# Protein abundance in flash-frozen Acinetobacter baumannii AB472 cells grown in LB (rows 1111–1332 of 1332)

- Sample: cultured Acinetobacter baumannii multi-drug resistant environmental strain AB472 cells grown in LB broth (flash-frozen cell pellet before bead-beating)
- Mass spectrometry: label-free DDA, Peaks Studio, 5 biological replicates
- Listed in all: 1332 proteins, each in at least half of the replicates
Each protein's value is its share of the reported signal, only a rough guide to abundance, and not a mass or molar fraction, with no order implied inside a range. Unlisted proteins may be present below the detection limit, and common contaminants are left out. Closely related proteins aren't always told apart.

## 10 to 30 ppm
p-hydroxybenzoic acid efflux pump subunit AaeA (aaeA_2) [A0ABX6CIL1]; Adenosine deaminase (add2) [A0ABX6CEX7]; Acetyl esterase (aes) [A0ABX6CDJ3]; ATP synthase subunit a (atpB) [A0ABX6CAU7]; Chloronitrobenzene nitroreductase (cnbA) [A0ABX6CJ42]; Type III pantothenate kinase (coaX) [A0ABX6CCP7]; Magnesium and cobalt efflux protein CorC (corC) [A0ABX6CBQ4]; Soluble cytochrome b562 (cybC) [A0ABX6C9Z6]; Sulfate/thiosulfate import ATP-binding protein CysA (cysA_2) [A0ABX6CID1]; DNA primase (dnaG) [A0ABX6CCM2]; tRNA-dihydrouridine(16) synthase (dusC) [A0ABX6CCH3]; Deoxyuridine 5'-triphosphate nucleotidohydrolase (dut) [A0ABX6CD24]; Enoyl-CoA hydratase echA8 (echA8_1) [A0ABX6CAM7]; Elongation factor P--(R)-beta-lysine ligase (epmA) [A0ABX6CIT5]; 7,8-dihydroneopterin aldolase (folB) [A0ABX6CH29]; Dihydropteroate synthase (folP_2) [A0ABX6CIQ9]; ferredoxin--NADP(+) reductase (fpr_1) [A0ABX6CCD0]; Glutathione S-transferase (FQU82_00223) [A0ABX6CAR3]; Long-chain-fatty-acid--CoA ligase FadD17 (FQU82_00467) [A0ABX6CBH9]; 5'-nucleotidase (FQU82_00470) [A0ABX6CDP5]; Metallo-beta-lactamase domain-containing protein (FQU82_00475) [A0ABX6CCD4].
Zinc-type alcohol dehydrogenase-like protein (FQU82_00504) [A0ABX6CBW7]; Biopolymer transport protein ExbB (FQU82_00522) [A0ABX6CBP6]; Serine/threonine protein phosphatase (FQU82_00541) [A0ABX6CC32]; Iron-containing redox enzyme family protein (FQU82_00606) [A0ABX6CBX9]; Uncharacterized protein (FQU82_00772) [A0ABX6CCF6]; NAD(P)/FAD-dependent oxidoreductase (FQU82_00776) [A0ABX6CCE8]; Rad50/SbcC-type AAA domain-containing protein (FQU82_00899) [A0ABX6CCR2]; Peroxiredoxin (FQU82_00901) [A0ABX6CD42]; Uncharacterized protein (FQU82_01018) [A0ABX6CD29]; Uncharacterized protein (FQU82_01040) [A0ABX6CE02]; SnoaL-like domain-containing protein (FQU82_01224) [A0ABX6CEV9]; HTH gntR-type domain-containing protein (FQU82_01254) [A0ABX6CEZ0]; Phage head morphogenesis domain-containing protein (FQU82_01407) [A0ABX6CEC8]; Type VI secretion system baseplate subunit TssG (FQU82_01542) [A0ABX6CEM4]; MaoC-like domain-containing protein (FQU82_01839) [A0ABX6CG86]; Lipopolysaccharide assembly protein A domain-containing protein (FQU82_01880) [A0ABX6CFK1]; Uncharacterized protein (FQU82_01900) [A0ABX6CIF5]; Acyltransferase MbtK/IucB-like conserved domain-containing protein (FQU82_01941) [A0ABX6CFY6]; CENP-V/GFA domain-containing protein (FQU82_01967) [A0ABX6CFN2]; Uncharacterized protein (FQU82_02057) [A0ABX6CFX3]; HTH marR-type domain-containing protein (FQU82_02284) [A0ABX6CGK7].
HTH-type transcriptional regulator (FQU82_02336) [A0ABX6CGQ6]; Beta-lactamase-related domain-containing protein (FQU82_02373) [A0ABX6CH02]; DUF4198 domain-containing protein (FQU82_02444) [A0ABX6CH38]; Translocation and assembly module TamB C-terminal domain-containing protein (FQU82_02451) [A0ABX6CHH6]; Spore coat protein U/FanG domain-containing protein (FQU82_02553) [A0ABX6CHJ2]; Acyl-CoA dehydrogenase (FQU82_02570) [A0ABX6CHC1]; PNPLA domain-containing protein (FQU82_02581) [A0ABX6CIQ5]; Uncharacterized protein (FQU82_02884) [A0ABX6CJB8]; tRNA-(Ms[2]io[6]A)-hydroxylase (FQU82_02909) [A0ABX6CII8]; Peptidase S49 domain-containing protein (FQU82_02968) [A0ABX6CIG2]; TolC family protein (FQU82_02978) [A0ABX6CK08]; RNA-binding protein (FQU82_03047) [A0ABX6CIM2]; Uncharacterized protein (FQU82_03081) [A0ABX6CJB5]; DUF306 domain-containing protein (FQU82_03240) [A0ABX6CJ51]; Uncharacterized protein (FQU82_03252) [A0ABX6CJ65]; Fe2OG dioxygenase domain-containing protein (FQU82_03337) [A0ABX6CJK1]; Uncharacterized protein (FQU82_03540) [A0ABX6CK41]; DUF2147 domain-containing protein (FQU82_03671) [A0ABX6CK72]; DUF924 domain-containing protein (FQU82_03695) [A0ABX6CKF1]; Bifunctional uridylyltransferase/uridylyl-removing enzyme (glnD) [A0ABX6CFG3]; Glycerol kinase (glpK) [A0ABX6CJ76].
Transcription elongation factor GreB (greB) [A0ABX6CIV0]; Glutathione import ATP-binding protein GsiA (gsiA) [A0ABX6CFJ2]; Glutamyl-tRNA reductase (hemA) [A0ABX6CCL4]; 3-isopropylmalate dehydratase small subunit (leuD) [A0ABX6CDR0]; Lipid A biosynthesis acyltransferase (lpxL1) [A0ABX6CDS4]; Nucleoside triphosphate pyrophosphohydrolase (mazG) [A0ABX6CER6]; 2-succinyl-6-hydroxy-2, 4-cyclohexadiene-1-carboxylate synthase (menH_1) [A0ABX6CCM6]; 2-succinyl-6-hydroxy-2, 4-cyclohexadiene-1-carboxylate synthase (menH_3) [A0ABX6CGF7]; Bifunctional methionine biosynthesis protein MetXA/MetW (metXA) [A0ABX6CCL0]; Efflux pump membrane transporter (mexB_2) [A0ABX6CIT2]; Phospho-N-acetylmuramoyl-pentapeptide-transferase (mraY) [A0ABX6CNF2]; NAD kinase (nadK) [A0ABX6CHZ4]; Endonuclease III (nth) [A0ABX6CDF9]; Nudix hydrolase NudL (nudL) [A0ABX6CC79]; Porin B (oprB_1) [A0ABX6CGD6]; Poly(A) polymerase I (pcnB) [A0ABX6CDD8]; Poly-beta-1,6-N-acetyl-D-glucosamine N-deacetylase (pgaB) [A0ABX6CCY7]; Alkaline phosphatase synthesis transcriptional regulatory protein PhoP (phoP) [A0ABX6CIZ6]; Twitching mobility protein (pilT_1) [A0ABX6CEK0]; proton-translocating NAD(P)(+) transhydrogenase (pntAA) [A0ABX6CBZ2]; Pyrroline-5-carboxylate reductase (proC_1) [A0ABX6CD15].
Phosphoribosylglycinamide formyltransferase (purN) [A0ABX6CK10]; 5-oxoprolinase subunit A (pxpA) [A0ABX6CFQ5]; Glutamate racemase (racE) [A0ABX6CKC2]; DNA repair protein RadA (radA) [A0ABX6CKW7]; DNA replication and repair protein RecF (recF) [A0ABX6CAC5]; ATP-dependent DNA helicase RecG (recG) [A0ABX6CJX8]; Riboflavin biosynthesis protein RibD (ribD) [A0ABX6CC11]; Ribosomal RNA large subunit methyltransferase H (rlmH) [A0ABX6CD73]; Ribonuclease H (rnhA) [A0ABX6CDR3]; Large ribosomal subunit protein bL35 (rpmI) [A0ABX6CES7]; Small ribosomal subunit protein bS20 (rpsT) [A0ABX6CFM9]; Pseudouridine synthase (rsuA) [A0ABX6CK61]; Sulfate-binding protein (sbp_2) [A0ABX6CJX9]; L-serine dehydratase (sdaA) [A0ABX6CEK7]; Protein translocase subunit SecD (secD) [A0ABX6CJC7]; Protein translocase subunit SecY (secY) [A0ABX6CJM5]; Hemolysin transporter protein ShlB (shlB_2) [A0ABX6CG74]; Chromosome partition protein Smc (smc) [A0ABX6CCI7]; Sporulation initiation inhibitor protein Soj (soj) [A0ABX6CGQ0]; 8-oxo-dGTP diphosphatase (thiE_1) [A0ABX6CIK3]; phosphoserine phosphatase (thrH) [A0ABX6CIZ7].
Glycerophosphodiester phosphodiesterase, cytoplasmic (ugpQ) [A0ABX6CJ56]; Tyrosine recombinase XerD (xerD_1) [A0ABX6CCH9]; Nucleoside triphosphate pyrophosphatase (yceF) [A0ABX6CFC8]; protein-tyrosine-phosphatase (yfkJ) [A0ABX6CHR2]; Racemase YgeA (ygeA) [A0ABX6CJF5]; Aldose sugar dehydrogenase YliI (yliI) [A0ABX6CKE9].

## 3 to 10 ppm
Probable allantoicase (alc) [A0ABX6CM19]; Amino-acid carrier protein AlsT (alsT) [A0ABX6CIY0]; ATP synthase subunit c (atpE) [A0ABX6CB36]; HTH-type transcriptional regulator BetI (betI_5) [A0ABX6CF73]; Adenosylmethionine-8-amino-7-oxononanoate aminotransferase (bioA) [A0ABX6CCJ0]; 8-amino-7-oxononanoate synthase (bioF) [A0ABX6CDU4]; Cardiolipin synthase C (clsC_2) [A0ABX6CJB2]; 3',5'-cyclic adenosine monophosphate phosphodiesterase CpdA (cpdA_3) [A0ABX6CIK9]; DNA-binding transcriptional activator DecR (decR_1) [A0ABX6CFB0]; HTH-type transcriptional regulator DmlR (dmlR_13) [A0ABX6CME6]; HTH-type transcriptional regulator DmlR (dmlR_7) [A0ABX6CGD3].
Thiol:disulfide interchange protein (dsbC_1) [A0ABX6CC48]; D-aminoacyl-tRNA deacylase (dtd) [A0ABX6CKG6]; Oxidoreductase EphD (ephD) [A0ABX6CB69]; L-lysine 2,3-aminomutase (epmB) [A0ABX6CJK6]; 3-[(3aS,4S,7aS)-7a-methyl-1, 5-dioxo-octahydro-1H-inden-4-yl]propanoyl:CoA ligase (fadD3) [A0ABX6CEW1]; Acyl-coenzyme A dehydrogenase (fadE) [A0ABX6CIW6]; F420-dependent glucose-6-phosphate dehydrogenase (fgd_2) [A0ABX6CH42]; Ferrichrome outer membrane transporter/phage receptor (fhuA_3) [A0ABX6CKV8]; Dihydrofolate synthase/folylpolyglutamate synthase (folC) [A0ABX6CJ38]; Lipoprotein (FQU82_00046) [A0ABX6CCL7]; LysM domain-containing protein (FQU82_00250) [A0ABX6CB50].
Radical SAM core domain-containing protein (FQU82_00269) [A0ABX6CAX9]; CBS domain-containing protein (FQU82_00276) [A0ABX6CAX1]; Membrane fusogenic activity (FQU82_00291) [A0ABX6CAY9]; CtpA-like serine protease (FQU82_00305) [A0ABX6CB07]; Type II secretion system protein N (FQU82_00339) [A0ABX6CB45]; Rad50/SbcC-type AAA domain-containing protein (FQU82_00414) [A0ABX6CD76]; Elongation factor P hydroxylase (FQU82_00818) [A0ABX6CCI3]; Transcriptional regulator SutA RNAP-binding domain-containing protein (FQU82_01153) [A0ABX6CDE8]; M23 family metallopeptidase (FQU82_01351) [A0ABX6CE07]; Protein CR006 P-loop domain-containing protein (FQU82_01482) [A0ABX6CK57]; Type VI secretion system baseplate subunit TssF (FQU82_01541) [A0ABX6CFT3].
Type IV / VI secretion system DotU domain-containing protein (FQU82_01551) [A0ABX6CEJ3]; Thioesterase family protein (FQU82_01651) [A0ABX6CEU4]; HTH gntR-type domain-containing protein (FQU82_01735) [A0ABX6CF32]; DNA-directed DNA polymerase (FQU82_01864) [A0ABX6CFD0]; 6-carboxy-5,6,7,8-tetrahydropterin synthase (FQU82_01872) [A0ABX6CGR5]; Phosphoglycerate mutase family protein (FQU82_01902) [A0ABX6CGU7]; Semialdehyde dehydrogenase NAD-binding domain-containing protein (FQU82_01904) [A0ABX6CFM5]; Filamentous haemagglutinin FhaB/tRNA nuclease CdiA-like TPS domain-containing protein (FQU82_02146) [A0ABX6CIB7]; Aminoglycoside phosphotransferase domain-containing protein (FQU82_02203) [A0ABX6CGH1]; Glutamate synthase domain-containing protein (FQU82_02360) [A0ABX6CGS3]; SDR family NAD(P)-dependent oxidoreductase (FQU82_02406) [A0ABX6CHD6].
Peptidase (FQU82_02498) [A0ABX6CH97]; Tape measure protein N-terminal domain-containing protein (FQU82_02659) [A0ABX6CHP3]; DUF1615 domain-containing protein (FQU82_02888) [A0ABX6CID2]; DUF3106 domain-containing protein (FQU82_02960) [A0ABX6CJK4]; PaaX family transcriptional regulator (FQU82_03129) [A0ABX6CIW1]; PNPLA domain-containing protein (FQU82_03217) [A0ABX6CKQ5]; TonB-dependent receptor (FQU82_03254) [A0ABX6CJ70]; Uncharacterized protein (FQU82_03318) [A0ABX6CJC3]; Signal peptide-containing protein (FQU82_03586) [A0ABX6CJY8]; Glycine betaine transporter (FQU82_03624) [A0ABX6CLI0]; Glycerol-3-phosphate dehydrogenase (glpD) [A0ABX6CIL7].
2-hydroxy-3-oxopropionate reductase (glxR_1) [A0ABX6CC02]; Gna (gna) [A0ABX6CAF8]; DnaA regulatory inactivator Hda (hda) [A0ABX6CJZ4]; Imidazolonepropionase (hutI) [A0ABX6CL62]; Aldo-keto reductase IolS (iolS) [A0ABX6CMI1]; Catalase (katB) [A0ABX6CKJ7]; 3-deoxy-D-manno-octulosonic acid transferase (kdtA) [A0ABX6CQA9]; Alpha-ketoglutarate permease (kgtP_2) [A0ABX6CIL9]; 3-hydroxy-3-isohexenylglutaryl-CoA/hydroxy-methylglutaryl-CoA lyase (liuE) [A0ABX6CET6]; LPS-assembly lipoprotein LptE (lptE) [A0ABX6CBW8]; Lipid-A-disaccharide synthase (lpxB) [A0ABX6CFS2].
2-succinyl-6-hydroxy-2, 4-cyclohexadiene-1-carboxylate synthase (menH_4) [A0ABX6CH89]; Molybdopterin molybdenumtransferase (moeA) [A0ABX6CI30]; Penicillin-binding protein 1A (mrcA) [A0ABX6CK30]; Cell shape-determining protein MreC (mreC) [A0ABX6CIW9]; Anaerobic nitric oxide reductase transcription regulator NorR (norR) [A0ABX6CFR6]; 1,2-phenylacetyl-CoA epoxidase, subunit A (paaA) [A0ABX6CEZ2]; 1,2-phenylacetyl-CoA epoxidase, subunit C (paaC) [A0ABX6CEN0]; 1,2-epoxyphenylacetyl-CoA isomerase (paaG) [A0ABX6CFY0]; PCP degradation transcriptional activation protein (pcpR_1) [A0ABX6CFX0]; Pyruvate dehydrogenase complex repressor (pdhR) [A0ABX6CGE4]; Phosphate-specific transport system accessory protein PhoU (phoU) [A0ABX6CCJ5].
Coenzyme PQQ synthesis protein B (pqqB) [A0ABX6CFX7]; [Ribosomal protein bS18]-alanine N-acetyltransferase (rimI) [A0ABX6CCN9]; Ribosome maturation factor RimM (rimM) [A0ABX6CKZ4]; Pseudouridine synthase (rluC) [A0ABX6CCH4]; Protein-export membrane protein SecF (secF) [A0ABX6CKY4]; Taurine-binding periplasmic protein (tauA) [A0ABX6CF08]; Esterase TesA (tesA) [A0ABX6CD30]; Thymidylate kinase (tmk) [A0ABX6CKK7]; tRNA (guanine-N(1)-)-methyltransferase (trmD) [A0ABX6CJR9]; Isomerase YddE (yddE_2) [A0ABX6CI67]; Acetyltransferase YpeA (ypeA) [A0ABX6CK33].
General stress protein 14 (ywrO_2) [A0ABX6CJZ7].

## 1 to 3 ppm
Outer membrane lipoprotein Blc (blc_1) [A0ABX6CHD2]; Nicotinate-nucleotide--dimethylbenzimidazole phosphoribosyltransferase (cobT) [A0ABX6CIQ3]; DUF445 family protein (FQU82_00216) [A0ABX6CD25]; ATPase (FQU82_00299) [A0ABX6CB16]; Long-chain fatty acid ABC transporter (FQU82_00694) [A0ABX6CC66]; 1,4-beta-xylanase (FQU82_01671) [A0ABX6CES0]; Peroxiredoxin (FQU82_01826) [A0ABX6CFB8]; Entericidin (FQU82_03170) [A0ABX6CJ22]; GtrOC1 (gtrOC1) [A0ABX6CJD9]; Nicotinate phosphoribosyltransferase (pncB2) [A0ABX6CKA7]; SsrA-binding protein (smpB) [A0ABX6CCP0]; HTH-type transcriptional repressor YvoA (yvoA_2) [A0ABX6CH28].

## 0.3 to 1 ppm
Putative Fis-like DNA-binding protein (fis_2) [A0ABX6CH65]; DUF3861 domain-containing protein (FQU82_00220) [A0ABX6CB19]; Tape measure protein N-terminal domain-containing protein (FQU82_01134) [A0ABX6CDH9]; N-acetyltransferase domain-containing protein (FQU82_02439) [A0ABX6CHY6]; RDD family protein (FQU82_02487) [A0ABX6CIH5]; Metal-dependent hydrolase (FQU82_03409) [A0ABX6CLE1].

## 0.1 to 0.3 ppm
YARHG domain-containing protein (FQU82_01966) [A0ABX6CHU1]; DUF2750 domain-containing protein (FQU82_02268) [A0ABX6CGP6].

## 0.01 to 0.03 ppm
Dimethyl-sulfide monooxygenase (dmoA_2) [A0ABX6CF54]; Wza (wza) [A0ABX6CAS0].